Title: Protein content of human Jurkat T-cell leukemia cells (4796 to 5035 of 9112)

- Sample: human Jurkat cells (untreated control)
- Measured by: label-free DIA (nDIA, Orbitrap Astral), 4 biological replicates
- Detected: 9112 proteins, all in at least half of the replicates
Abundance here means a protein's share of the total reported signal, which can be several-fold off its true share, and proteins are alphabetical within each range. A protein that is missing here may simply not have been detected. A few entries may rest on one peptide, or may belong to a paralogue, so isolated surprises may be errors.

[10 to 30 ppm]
{"symbol": "ABCB8", "accession": "Q9NUT2", "protein name": "Mitochondrial potassium channel ATP-binding subunit"}
{"symbol": "ABLIM1", "accession": "O14639", "protein name": "Actin-binding LIM protein 1"}
{"symbol": "ACAD8", "accession": "Q9UKU7", "protein name": "Isobutyryl-CoA dehydrogenase, mitochondrial"}
{"symbol": "ADGRE5", "accession": "P48960", "protein name": "Adhesion G protein-coupled receptor E5"}
{"symbol": "AKAP13", "accession": "Q12802", "protein name": "A-kinase anchor protein 13"}
{"symbol": "ANKRD27", "accession": "Q96NW4", "protein name": "Ankyrin repeat domain-containing protein 27"}
{"symbol": "AP4S1", "accession": "Q9Y587", "protein name": "AP-4 complex subunit sigma-1"}
{"symbol": "ARGLU1", "accession": "Q9NWB6", "protein name": "Arginine and glutamate-rich protein 1"}
{"symbol": "ATF7IP", "accession": "Q6VMQ6", "protein name": "Activating transcription factor 7-interacting protein 1"}
{"symbol": "ATG4A", "accession": "Q8WYN0", "protein name": "Cysteine protease ATG4A"}
{"symbol": "ATP11B", "accession": "Q9Y2G3", "protein name": "Phospholipid-transporting ATPase IF"}
{"symbol": "ATP11C", "accession": "Q8NB49", "protein name": "Phospholipid-transporting ATPase IG"}
{"symbol": "B4GALT1", "accession": "P15291", "protein name": "Beta-1,4-galactosyltransferase 1"}
{"symbol": "BAG4", "accession": "O95429", "protein name": "BAG family molecular chaperone regulator 4"}
{"symbol": "BBX", "accession": "Q8WY36", "protein name": "HMG box transcription factor BBX"}
{"symbol": "BCKDHB", "accession": "P21953", "protein name": "2-oxoisovalerate dehydrogenase subunit beta, mitochondrial"}
{"symbol": "BCL11B", "accession": "Q9C0K0", "protein name": "B-cell lymphoma/leukemia 11B"}
{"symbol": "BRD3", "accession": "Q15059", "protein name": "Bromodomain-containing protein 3"}
{"symbol": "C18orf32", "accession": "Q8TCD1", "protein name": "UPF0729 protein C18orf32"}
{"symbol": "CANT1", "accession": "Q8WVQ1", "protein name": "Soluble calcium-activated nucleotidase 1"}
{"symbol": "CASTOR1", "accession": "Q8WTX7", "protein name": "Cytosolic arginine sensor for mTORC1 subunit 1"}
{"symbol": "CASTOR2", "accession": "A6NHX0", "protein name": "Cytosolic arginine sensor for mTORC1 subunit 2"}
{"symbol": "CBLL1", "accession": "Q75N03", "protein name": "E3 ubiquitin-protein ligase Hakai"}
{"symbol": "CD46", "accession": "P15529", "protein name": "Membrane cofactor protein"}
{"symbol": "CD7", "accession": "P09564", "protein name": "T-cell antigen CD7"}
{"symbol": "CD84", "accession": "Q9UIB8", "protein name": "SLAM family member 5"}
{"symbol": "CDC26", "accession": "Q8NHZ8", "protein name": "Anaphase-promoting complex subunit CDC26"}
{"symbol": "CDCA2", "accession": "Q69YH5", "protein name": "Cell division cycle-associated protein 2"}
{"symbol": "CDH5", "accession": "P33151", "protein name": "Cadherin-5"}
{"symbol": "CENPU", "accession": "Q71F23", "protein name": "Centromere protein U"}
{"symbol": "CEP55", "accession": "Q53EZ4", "protein name": "Centrosomal protein of 55 kDa"}
{"symbol": "CHD2", "accession": "O14647", "protein name": "Chromodomain-helicase-DNA-binding protein 2"}
{"symbol": "CIZ1", "accession": "Q9ULV3", "protein name": "Cip1-interacting zinc finger protein"}
{"symbol": "CKAP2L", "accession": "Q8IYA6", "protein name": "Cytoskeleton-associated protein 2-like"}
{"symbol": "CKS1B", "accession": "P61024", "protein name": "Cyclin-dependent kinases regulatory subunit 1"}
{"symbol": "CMPK2", "accession": "Q5EBM0", "protein name": "UMP-CMP kinase 2, mitochondrial"}
{"symbol": "CNOT4", "accession": "O95628", "protein name": "CCR4-NOT transcription complex subunit 4"}
{"symbol": "COG3", "accession": "Q96JB2", "protein name": "Conserved oligomeric Golgi complex subunit 3"}
{"symbol": "COMMD6", "accession": "Q7Z4G1", "protein name": "COMM domain-containing protein 6"}
{"symbol": "CWC25", "accession": "Q9NXE8", "protein name": "Pre-mRNA-splicing factor CWC25 homolog"}
{"symbol": "CYP20A1", "accession": "Q6UW02", "protein name": "Cytochrome P450 20A1"}
{"symbol": "DAB2", "accession": "P98082", "protein name": "Disabled homolog 2"}
{"symbol": "DAXX", "accession": "Q9UER7", "protein name": "Death domain-associated protein 6"}
{"symbol": "DCP2", "accession": "Q8IU60", "protein name": "m7GpppN-mRNA hydrolase"}
{"symbol": "DENND4C", "accession": "Q5VZ89", "protein name": "DENN domain-containing protein 4C"}
{"symbol": "DGUOK", "accession": "Q16854", "protein name": "Deoxyguanosine kinase, mitochondrial"}
{"symbol": "DHX40", "accession": "Q8IX18", "protein name": "Probable ATP-dependent RNA helicase DHX40"}
{"symbol": "DTNBP1", "accession": "Q96EV8", "protein name": "Dysbindin"}
{"symbol": "DUS1L", "accession": "Q6P1R4", "protein name": "tRNA-dihydrouridine(16/17) synthase [NAD(P)(+)]-like"}
{"symbol": "EEF1AKMT2", "accession": "Q5JPI9", "protein name": "EEF1A lysine methyltransferase 2"}
{"symbol": "EFR3A", "accession": "Q14156", "protein name": "Protein EFR3 homolog A"}
{"symbol": "EHMT2", "accession": "Q96KQ7", "protein name": "Histone-lysine N-methyltransferase EHMT2"}
{"symbol": "ELP4", "accession": "Q96EB1", "protein name": "Elongator complex protein 4"}
{"symbol": "ELP5", "accession": "Q8TE02", "protein name": "Elongator complex protein 5"}
{"symbol": "EMSY", "accession": "Q7Z589", "protein name": "BRCA2-interacting transcriptional repressor EMSY"}
{"symbol": "EPN3", "accession": "Q9H201", "protein name": "Epsin-3"}
{"symbol": "ETFRF1", "accession": "Q6IPR1", "protein name": "Electron transfer flavoprotein regulatory factor 1"}
{"symbol": "FAM168A", "accession": "Q92567", "protein name": "Protein FAM168A"}
{"symbol": "FAM177A1", "accession": "Q8N128", "protein name": "Protein FAM177A1"}
{"symbol": "FBXL6", "accession": "Q8N531", "protein name": "F-box/LRR-repeat protein 6"}
{"symbol": "FOXJ3", "accession": "Q9UPW0", "protein name": "Forkhead box protein J3"}
{"symbol": "GATA3", "accession": "P23771", "protein name": "Trans-acting T-cell-specific transcription factor GATA-3"}
{"symbol": "GCC2", "accession": "Q8IWJ2", "protein name": "GRIP and coiled-coil domain-containing protein 2"}
{"symbol": "GEMIN7", "accession": "Q9H840", "protein name": "Gem-associated protein 7"}
{"symbol": "GFM2", "accession": "Q969S9", "protein name": "Ribosome-releasing factor 2, mitochondrial"}
{"symbol": "GGA3", "accession": "Q9NZ52", "protein name": "ADP-ribosylation factor-binding protein GGA3"}
{"symbol": "GOLGA5", "accession": "Q8TBA6", "protein name": "Golgin subfamily A member 5"}
{"symbol": "GON4L", "accession": "Q3T8J9", "protein name": "GON-4-like protein"}
{"symbol": "GPAT4", "accession": "Q86UL3", "protein name": "Glycerol-3-phosphate acyltransferase 4"}
{"symbol": "GRPEL2", "accession": "Q8TAA5", "protein name": "GrpE protein homolog 2, mitochondrial"}
{"symbol": "HAUS1", "accession": "Q96CS2", "protein name": "HAUS augmin-like complex subunit 1"}
{"symbol": "HAUS8", "accession": "Q9BT25", "protein name": "HAUS augmin-like complex subunit 8"}
{"symbol": "HDAC3", "accession": "O15379", "protein name": "Histone deacetylase 3"}
{"symbol": "HELZ", "accession": "P42694", "protein name": "Probable helicase with zinc finger domain"}
{"symbol": "HEMGN", "accession": "Q9BXL5", "protein name": "Hemogen"}
{"symbol": "HIRIP3", "accession": "Q9BW71", "protein name": "HIRA-interacting protein 3"}
{"symbol": "HLCS", "accession": "P50747", "protein name": "Biotin--protein ligase"}
{"symbol": "HMG20B", "accession": "Q9P0W2", "protein name": "SWI/SNF-related matrix-associated actin-dependent regulator of chromatin subfamily E member 1-related"}
{"symbol": "IKZF1", "accession": "Q13422", "protein name": "DNA-binding protein Ikaros"}
{"symbol": "INO80C", "accession": "Q6PI98", "protein name": "INO80 complex subunit C"}
{"symbol": "IPO13", "accession": "O94829", "protein name": "Importin-13"}
{"symbol": "JMJD1C", "accession": "Q15652", "protein name": "Probable JmjC domain-containing histone demethylation protein 2C"}
{"symbol": "KBTBD11", "accession": "O94819", "protein name": "Kelch repeat and BTB domain-containing protein 11"}
{"symbol": "KBTBD4", "accession": "Q9NVX7", "protein name": "Kelch repeat and BTB domain-containing protein 4"}
{"symbol": "KBTBD7", "accession": "Q8WVZ9", "protein name": "Kelch repeat and BTB domain-containing protein 7"}
{"symbol": "KCTD10", "accession": "Q9H3F6", "protein name": "BTB/POZ domain-containing adapter for CUL3-mediated RhoA degradation protein 3"}
{"symbol": "KDM3A", "accession": "Q9Y4C1", "protein name": "Lysine-specific demethylase 3A"}
{"symbol": "KIAA0319L", "accession": "Q8IZA0", "protein name": "Dyslexia-associated protein KIAA0319-like protein"}
{"symbol": "KIAA1143", "accession": "Q96AT1", "protein name": "Uncharacterized protein KIAA1143"}
{"symbol": "KIF3B", "accession": "O15066", "protein name": "Kinesin-like protein KIF3B"}
{"symbol": "KMT2A", "accession": "Q03164", "protein name": "Histone-lysine N-methyltransferase 2A"}
{"symbol": "L3MBTL2", "accession": "Q969R5", "protein name": "Lethal(3)malignant brain tumor-like protein 2"}
{"symbol": "LENG1", "accession": "Q96BZ8", "protein name": "Leukocyte receptor cluster member 1"}
{"symbol": "LIN9", "accession": "Q5TKA1", "protein name": "Protein lin-9 homolog"}
{"symbol": "LMBRD1", "accession": "Q9NUN5", "protein name": "Lysosomal cobalamin transport escort protein LMBD1"}
{"symbol": "MACO1", "accession": "Q8N5G2", "protein name": "Macoilin"}
{"symbol": "MAN1A1", "accession": "P33908", "protein name": "Mannosyl-oligosaccharide 1,2-alpha-mannosidase IA"}
{"symbol": "MBLAC2", "accession": "Q68D91", "protein name": "Acyl-coenzyme A thioesterase MBLAC2"}
{"symbol": "MBP", "accession": "P02686", "protein name": "Myelin basic protein"}
{"symbol": "MCCC1", "accession": "Q96RQ3", "protein name": "Methylcrotonoyl-CoA carboxylase subunit alpha, mitochondrial"}
{"symbol": "MCL1", "accession": "Q07820", "protein name": "Induced myeloid leukemia cell differentiation protein Mcl-1"}
{"symbol": "MCM3AP", "accession": "O60318", "protein name": "Germinal-center associated nuclear protein"}
{"symbol": "MEA1", "accession": "Q16626", "protein name": "Male-enhanced antigen 1"}
{"symbol": "MED16", "accession": "Q9Y2X0", "protein name": "Mediator of RNA polymerase II transcription subunit 16"}
{"symbol": "MED6", "accession": "O75586", "protein name": "Mediator of RNA polymerase II transcription subunit 6"}
{"symbol": "METTL14", "accession": "Q9HCE5", "protein name": "N(6)-adenosine-methyltransferase non-catalytic subunit METTL14"}
{"symbol": "METTL17", "accession": "Q9H7H0", "protein name": "Ribosome assembly protein METTL17, mitochondrial"}
{"symbol": "METTL9", "accession": "Q9H1A3", "protein name": "Protein-L-histidine N-pros-methyltransferase"}
{"symbol": "MFSD10", "accession": "Q14728", "protein name": "Major facilitator superfamily domain-containing protein 10"}
{"symbol": "MICU1", "accession": "Q9BPX6", "protein name": "Calcium uptake protein 1, mitochondrial"}
{"symbol": "MIDEAS", "accession": "Q6PJG2", "protein name": "Mitotic deacetylase-associated SANT domain protein"}
{"symbol": "MIS12", "accession": "Q9H081", "protein name": "Protein MIS12 homolog"}
{"symbol": "MIS18A", "accession": "Q9NYP9", "protein name": "Protein Mis18-alpha"}
{"symbol": "MITD1", "accession": "Q8WV92", "protein name": "MIT domain-containing protein 1"}
{"symbol": "MLLT1", "accession": "Q03111", "protein name": "Protein ENL"}
{"symbol": "MOCS3", "accession": "O95396", "protein name": "Adenylyltransferase and sulfurtransferase MOCS3"}
{"symbol": "MPHOSPH8", "accession": "Q99549", "protein name": "M-phase phosphoprotein 8"}
{"symbol": "MT-CO3", "accession": "P00414", "protein name": "Cytochrome c oxidase subunit 3"}
{"symbol": "MTERF3", "accession": "Q96E29", "protein name": "Transcription termination factor 3, mitochondrial"}
{"symbol": "MTFR2", "accession": "Q6P444", "protein name": "Mitochondrial fission regulator 2"}
{"symbol": "MTHFSD", "accession": "Q2M296", "protein name": "Methenyltetrahydrofolate synthase domain-containing protein"}
{"symbol": "MTMR9", "accession": "Q96QG7", "protein name": "Myotubularin-related protein 9"}
{"symbol": "MTO1", "accession": "Q9Y2Z2", "protein name": "5-taurinomethyluridine-[tRNA] synthase subunit MTO1, mitochondrial"}
{"symbol": "MYO9B", "accession": "Q13459", "protein name": "Unconventional myosin-IXb"}
{"symbol": "NAA16", "accession": "Q6N069", "protein name": "N-alpha-acetyltransferase 16, NatA auxiliary subunit"}
{"symbol": "NADSYN1", "accession": "Q6IA69", "protein name": "Glutamine-dependent NAD(+) synthetase"}
{"symbol": "NCOR2", "accession": "Q9Y618", "protein name": "Nuclear receptor corepressor 2"}
{"symbol": "NDUFA1", "accession": "O15239", "protein name": "NADH dehydrogenase [ubiquinone] 1 alpha subcomplex subunit 1"}
{"symbol": "NEDD1", "accession": "Q8NHV4", "protein name": "Protein NEDD1"}
{"symbol": "NEPRO", "accession": "Q6NW34", "protein name": "Nucleolus and neural progenitor protein"}
{"symbol": "NF2", "accession": "P35240", "protein name": "Merlin"}
{"symbol": "NGLY1", "accession": "Q96IV0", "protein name": "Peptide-N(4)-(N-acetyl-beta-glucosaminyl)asparagine amidase"}
{"symbol": "NME4", "accession": "O00746", "protein name": "Nucleoside diphosphate kinase, mitochondrial"}
{"symbol": "NRDE2", "accession": "Q9H7Z3", "protein name": "Nuclear exosome regulator NRDE2"}
{"symbol": "NUDT15", "accession": "Q9NV35", "protein name": "Nucleotide triphosphate diphosphatase NUDT15"}
{"symbol": "OS9", "accession": "Q13438", "protein name": "Protein OS-9"}
{"symbol": "OSGEPL1", "accession": "Q9H4B0", "protein name": "tRNA N6-adenosine threonylcarbamoyltransferase, mitochondrial"}
{"symbol": "P2RY8", "accession": "Q86VZ1", "protein name": "S-geranylgeranyl-glutathione receptor P2RY8"}
{"symbol": "PDP1", "accession": "Q9P0J1", "protein name": "[Pyruvate dehydrogenase [acetyl-transferring]]-phosphatase 1, mitochondrial"}
{"symbol": "PDZD11", "accession": "Q5EBL8", "protein name": "PDZ domain-containing protein 11"}
{"symbol": "PHACTR4", "accession": "Q8IZ21", "protein name": "Phosphatase and actin regulator 4"}
{"symbol": "PHKA2", "accession": "P46019", "protein name": "Phosphorylase b kinase regulatory subunit alpha, liver isoform"}
{"symbol": "PHRF1", "accession": "Q9P1Y6", "protein name": "PHD and RING finger domain-containing protein 1"}
{"symbol": "PKMYT1", "accession": "Q99640", "protein name": "Membrane-associated tyrosine- and threonine-specific cdc2-inhibitory kinase"}
{"symbol": "PLEKHA1", "accession": "Q9HB21", "protein name": "Pleckstrin homology domain-containing family A member 1"}
{"symbol": "PLGRKT", "accession": "Q9HBL7", "protein name": "Plasminogen receptor (KT)"}
{"symbol": "PLXNA1", "accession": "Q9UIW2", "protein name": "Plexin-A1"}
{"symbol": "POLR2D", "accession": "O15514", "protein name": "DNA-directed RNA polymerase II subunit RPB4"}
{"symbol": "POLR2J", "accession": "P52435", "protein name": "DNA-directed RNA polymerase II subunit RPB11-a"}
{"symbol": "POLR2K", "accession": "P53803", "protein name": "DNA-directed RNA polymerases I, II, and III subunit RPABC4"}
{"symbol": "POP7", "accession": "O75817", "protein name": "Ribonuclease P protein subunit p20"}
{"symbol": "POT1", "accession": "Q9NUX5", "protein name": "Protection of telomeres protein 1"}
{"symbol": "PPFIBP1", "accession": "Q86W92", "protein name": "Liprin-beta-1"}
{"symbol": "PPM1H", "accession": "Q9ULR3", "protein name": "Protein phosphatase 1H"}
{"symbol": "PREPL", "accession": "Q4J6C6", "protein name": "Prolyl endopeptidase-like"}
{"symbol": "PRKD1", "accession": "Q15139", "protein name": "Serine/threonine-protein kinase D1"}
{"symbol": "PRPF39", "accession": "Q86UA1", "protein name": "Pre-mRNA-processing factor 39"}
{"symbol": "PRR3", "accession": "P79522", "protein name": "Proline-rich protein 3"}
{"symbol": "PTCD1", "accession": "O75127", "protein name": "Pentatricopeptide repeat-containing protein 1, mitochondrial"}
{"symbol": "PTDSS2", "accession": "Q9BVG9", "protein name": "Phosphatidylserine synthase 2"}
{"symbol": "RAD51", "accession": "Q06609", "protein name": "DNA repair protein RAD51 homolog 1"}
{"symbol": "RAI1", "accession": "Q7Z5J4", "protein name": "Retinoic acid-induced protein 1"}
{"symbol": "RAMACL", "accession": "A0A3B3IU46", "protein name": "RNA guanine-N7 methyltransferase-activating subunit-like protein"}
{"symbol": "RETREG2", "accession": "Q8NC44", "protein name": "Reticulophagy regulator 2"}
{"symbol": "RIOK2", "accession": "Q9BVS4", "protein name": "Serine/threonine-protein kinase RIO2"}
{"symbol": "RMI1", "accession": "Q9H9A7", "protein name": "RecQ-mediated genome instability protein 1"}
{"symbol": "RNASET2", "accession": "O00584", "protein name": "Ribonuclease T2"}
{"symbol": "RNF220", "accession": "Q5VTB9", "protein name": "E3 ubiquitin-protein ligase RNF220"}
{"symbol": "ROMO1", "accession": "P60602", "protein name": "Reactive oxygen species modulator 1"}
{"symbol": "RPAP2", "accession": "Q8IXW5", "protein name": "Putative RNA polymerase II subunit B1 CTD phosphatase RPAP2"}
{"symbol": "RPS6KA1", "accession": "Q15418", "protein name": "Ribosomal protein S6 kinase alpha-1"}
{"symbol": "RPS6KB2", "accession": "Q9UBS0", "protein name": "Ribosomal protein S6 kinase beta-2"}
{"symbol": "RRAGC", "accession": "Q9HB90", "protein name": "Ras-related GTP-binding protein C"}
{"symbol": "RSBN1", "accession": "Q5VWQ0", "protein name": "Lysine-specific demethylase 9"}
{"symbol": "RUFY3", "accession": "Q7L099", "protein name": "Protein RUFY3"}
{"symbol": "RUNX2", "accession": "Q13950", "protein name": "Runt-related transcription factor 2"}
{"symbol": "SC5D", "accession": "O75845", "protein name": "Lathosterol oxidase"}
{"symbol": "SCAF1", "accession": "Q9H7N4", "protein name": "Splicing factor, arginine/serine-rich 19"}
{"symbol": "SCO2", "accession": "O43819", "protein name": "Protein SCO2 homolog, mitochondrial"}
{"symbol": "SELENOF", "accession": "O60613", "protein name": "Selenoprotein F"}
{"symbol": "SELENOS", "accession": "Q9BQE4", "protein name": "Selenoprotein S"}
{"symbol": "SFN", "accession": "P31947", "protein name": "14-3-3 protein sigma"}
{"symbol": "SHPRH", "accession": "Q149N8", "protein name": "E3 ubiquitin-protein ligase SHPRH"}
{"symbol": "SIPA1L3", "accession": "O60292", "protein name": "Signal-induced proliferation-associated 1-like protein 3"}
{"symbol": "SKA2", "accession": "Q8WVK7", "protein name": "Spindle and kinetochore-associated protein 2"}
{"symbol": "SLC16A5", "accession": "O15375", "protein name": "Monocarboxylate transporter 6"}
{"symbol": "SLC27A1", "accession": "Q6PCB7", "protein name": "Long-chain fatty acid transport protein 1"}
{"symbol": "SLC2A14", "accession": "Q8TDB8", "protein name": "Solute carrier family 2, facilitated glucose transporter member 14"}
{"symbol": "SLC30A5", "accession": "Q8TAD4", "protein name": "Proton-coupled zinc antiporter SLC30A5"}
{"symbol": "SLC35F6", "accession": "Q8N357", "protein name": "Solute carrier family 35 member F6"}
{"symbol": "SLC5A6", "accession": "Q9Y289", "protein name": "Sodium-dependent multivitamin transporter"}
{"symbol": "SMARCA1", "accession": "P28370", "protein name": "SWI/SNF-related matrix-associated actin-dependent regulator of chromatin subfamily A member 1"}
{"symbol": "SMG6", "accession": "Q86US8", "protein name": "Telomerase-binding protein EST1A"}
{"symbol": "SMG7", "accession": "Q92540", "protein name": "Nonsense-mediated mRNA decay factor SMG7"}
{"symbol": "SMG8", "accession": "Q8ND04", "protein name": "Nonsense-mediated mRNA decay factor SMG8"}
{"symbol": "SNX4", "accession": "O95219", "protein name": "Sorting nexin-4"}
{"symbol": "STARD3NL", "accession": "O95772", "protein name": "STARD3 N-terminal-like protein"}
{"symbol": "STAT2", "accession": "P52630", "protein name": "Signal transducer and activator of transcription 2"}
{"symbol": "STXBP5", "accession": "Q5T5C0", "protein name": "Syntaxin-binding protein 5"}
{"symbol": "SYNJ2", "accession": "O15056", "protein name": "Synaptojanin-2"}
{"symbol": "TADA3", "accession": "O75528", "protein name": "Transcriptional adapter 3"}
{"symbol": "TANGO6", "accession": "Q9C0B7", "protein name": "Transport and Golgi organization protein 6 homolog"}
{"symbol": "TAPT1", "accession": "Q6NXT6", "protein name": "Transmembrane anterior posterior transformation protein 1 homolog"}
{"symbol": "TBC1D17", "accession": "Q9HA65", "protein name": "TBC1 domain family member 17"}
{"symbol": "TMEM135", "accession": "Q86UB9", "protein name": "Transmembrane protein 135"}
{"symbol": "TMEM230", "accession": "Q96A57", "protein name": "Transmembrane protein 230"}
{"symbol": "TNFAIP8", "accession": "O95379", "protein name": "Tumor necrosis factor alpha-induced protein 8"}
{"symbol": "TNFRSF10B", "accession": "O14763", "protein name": "Tumor necrosis factor receptor superfamily member 10B"}
{"symbol": "TOM1", "accession": "O60784", "protein name": "Target of Myb1 membrane trafficking protein"}
{"symbol": "TOR1B", "accession": "O14657", "protein name": "Torsin-1B"}
{"symbol": "TOX4", "accession": "O94842", "protein name": "TOX high mobility group box family member 4"}
{"symbol": "TP53BP1", "accession": "Q12888", "protein name": "TP53-binding protein 1"}
{"symbol": "TRADD", "accession": "Q15628", "protein name": "Tumor necrosis factor receptor type 1-associated DEATH domain protein"}
{"symbol": "TRIT1", "accession": "Q9H3H1", "protein name": "tRNA dimethylallyltransferase"}
{"symbol": "TRMT61B", "accession": "Q9BVS5", "protein name": "tRNA (adenine(58)-N(1))-methyltransferase, mitochondrial"}
{"symbol": "TRMU", "accession": "O75648", "protein name": "Mitochondrial tRNA-specific 2-thiouridylase 1"}
{"symbol": "TSEN15", "accession": "Q8WW01", "protein name": "tRNA-splicing endonuclease subunit Sen15"}
{"symbol": "TWNK", "accession": "Q96RR1", "protein name": "Twinkle mtDNA helicase"}
{"symbol": "TXNDC15", "accession": "Q96J42", "protein name": "Thioredoxin domain-containing protein 15"}
{"symbol": "UBAP1", "accession": "Q9NZ09", "protein name": "Ubiquitin-associated protein 1"}
{"symbol": "UBASH3B", "accession": "Q8TF42", "protein name": "Ubiquitin-associated and SH3 domain-containing protein B"}
{"symbol": "UBE2Q1", "accession": "Q7Z7E8", "protein name": "Ubiquitin-conjugating enzyme E2 Q1"}
{"symbol": "USF2", "accession": "Q15853", "protein name": "Upstream stimulatory factor 2"}
{"symbol": "UTP23", "accession": "Q9BRU9", "protein name": "rRNA-processing protein UTP23 homolog"}
{"symbol": "UTRN", "accession": "P46939", "protein name": "Utrophin"}
{"symbol": "VAV1", "accession": "P15498", "protein name": "Proto-oncogene vav"}
{"symbol": "VHL", "accession": "P40337", "protein name": "von Hippel-Lindau disease tumor suppressor"}
{"symbol": "VPS37B", "accession": "Q9H9H4", "protein name": "Vacuolar protein sorting-associated protein 37B"}
{"symbol": "WASL", "accession": "O00401", "protein name": "Actin nucleation-promoting factor WASL"}
{"symbol": "WDCP", "accession": "Q9H6R7", "protein name": "WD repeat and coiled-coil-containing protein"}
{"symbol": "WDR54", "accession": "Q9H977", "protein name": "WD repeat-containing protein 54"}
{"symbol": "WDR62", "accession": "O43379", "protein name": "WD repeat-containing protein 62"}
{"symbol": "WIPI2", "accession": "Q9Y4P8", "protein name": "WD repeat domain phosphoinositide-interacting protein 2"}
{"symbol": "XAF1", "accession": "Q6GPH4", "protein name": "XIAP-associated factor 1"}
{"symbol": "ZC3H8", "accession": "Q8N5P1", "protein name": "Zinc finger CCCH domain-containing protein 8"}
{"symbol": "ZFC3H1", "accession": "O60293", "protein name": "Zinc finger C3H1 domain-containing protein"}
{"symbol": "ZMAT2", "accession": "Q96NC0", "protein name": "Zinc finger matrin-type protein 2"}
{"symbol": "ZNF318", "accession": "Q5VUA4", "protein name": "Zinc finger protein 318"}
{"symbol": "ZNF609", "accession": "O15014", "protein name": "Zinc finger protein 609"}
{"symbol": "ZNF830", "accession": "Q96NB3", "protein name": "Zinc finger protein 830"}